# NADPH:quinone oxidoreductase (NQR), Arabidopsis thaliana [Q9LK88]

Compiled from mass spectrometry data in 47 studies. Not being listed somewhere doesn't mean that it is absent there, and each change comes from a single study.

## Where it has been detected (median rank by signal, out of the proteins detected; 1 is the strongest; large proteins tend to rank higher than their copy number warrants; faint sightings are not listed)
• root | #870 of 5700 (6 studies, 480 to 3200)
• whole plant | #1000 of 4600 (5 studies, 350 to 6400)
• seed | #1100 of 4600 (2 studies, 950 to 1300)
• rosette | #1200 of 4600 (2 studies, 1100 to 1200)
• leaf | #980 of 2600 (11 studies, middle half 670 to 1200)
• seedling | #1300 of 4100 (14 studies, middle half 780 to 1600)
• seedling (Arabidopsis thaliana with Actinacidiphila bryophytorum) | #1100 of 2400 (1 study)
• seedling (Arabidopsis thaliana with Actinacidiphila cocklensis) | #1100 of 2400 (1 study)
• shoot | #1700 of 4400 (5 studies, 440 to 3500)
• mature pollen | #1600 of 3700 (1 study)
• leaf epidermis | #1900 of 3700 (1 study)
• leaf epidermis (Arabidopsis thaliana with Fusarium graminearum) | #1900 of 3600 (1 study)

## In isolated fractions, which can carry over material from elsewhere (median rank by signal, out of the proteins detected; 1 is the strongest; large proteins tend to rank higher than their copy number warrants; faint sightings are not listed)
• seed, monosomes | #660 of 6300 (1 study)
• hypocotyl, cytosol | #540 of 2900 (1 study)
• seed, polysomes | #1100 of 6400 (1 study)

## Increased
• leaves of Arabidopsis thaliana; amiNAA10 knockdown vs wild type: 2× (n=3)
• seedlings of Arabidopsis thaliana Col-0; 150 mM NaCl for 2 days vs untreated, in Col-0: 2.3× (n=3)
• 12-day-old Arabidopsis thaliana seedlings; snap33-1 mutant vs wild type: 1.6× (n=3)
• whole Arabidopsis thaliana plants; var1-1 mutant vs wild type, under cold stress at 12 °C: 2.1× (n=3)
• Arabidopsis thaliana Col-0 plants; nitrogen starvation vs control with nitrogen: 2.1× (n=4)
• Arabidopsis thaliana plants; carbon starvation vs control with carbon, in atg5 knockout: 1.6× (n=4)
• Arabidopsis thaliana plants; nitrogen starvation vs control with nitrogen, in atg5 knockout: 2.1× (n=4)
• Arabidopsis thaliana plants; carbon starvation vs control with carbon, in atg7 knockout: 1.6× (n=4); this study has 3 more such comparisons

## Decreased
• seeds of Arabidopsis thaliana Col-0; 72 h vs 48 h after imbibition: 4.3× (n=3)
• seeds of Arabidopsis thaliana accession Cvi-0; imbibed (48 h) vs after-ripened seeds, monosomal fraction: 4.6× (n=3)
• seeds of Arabidopsis thaliana accession Cvi-0 vs seeds of Arabidopsis thaliana accession Col-0; Cvi-0 vs Col-0, imbibed seeds, monosomal fraction: 2.9× (n=3)

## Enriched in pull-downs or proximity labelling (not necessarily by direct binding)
• mRACE affinity purifications from Arabidopsis thaliana root cultures; mRACE pull-down of MTF-labelled mitochondria vs wild-type negative control, root cultures: 2.9× (n=3)
• m7GTP cap pull-downs from whole eif4e1 knockout Arabidopsis thaliana plants vs blank agarose bead pull-downs from whole eif4e1 knockout Arabidopsis thaliana plants; m7GTP cap pull-down vs blank agarose bead control, mock-inoculated: quantified only in KO mock cap (n=2)